Title: Schizosaccharomyces pombe mug191 (Meiotically up-regulated gene 191 protein)

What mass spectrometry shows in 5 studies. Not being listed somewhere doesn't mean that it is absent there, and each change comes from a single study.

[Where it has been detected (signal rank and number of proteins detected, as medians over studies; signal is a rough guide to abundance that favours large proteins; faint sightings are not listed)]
  cultured cells: rank 1700 of 3000 (2 studies, 1500 to 1800)

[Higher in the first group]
  fission yeast p41-nmt1:slp1 cells grown in EMM; thiamine (5 h, slp1 repression) vs 0 h: 1.7-fold (n=4)
  fission yeast p41-nmt1:slp1 cells grown in EMM; thiamine (6 h, slp1 repression) vs 0 h: 1.9-fold (n=4)
  Schizosaccharomyces pombe whole-cell lysates; phosphate-free medium for 4 h vs before starvation: 1.8-fold
  Schizosaccharomyces pombe whole-cell lysates; phosphate-free medium for 8 h vs before starvation: 3.6-fold
  Schizosaccharomyces pombe whole-cell lysates; phosphate-free medium for 12 h vs before starvation: 4.1-fold
  Schizosaccharomyces pombe whole-cell lysates; phosphate-free medium for 24 h vs before starvation: 5.5-fold
  culture medium of Schizosaccharomyces pombe cells grown in defined synthetic medium for 12 h; phosphate starvation for 12 h vs phosphate-replete medium: 5.7-fold (n=3)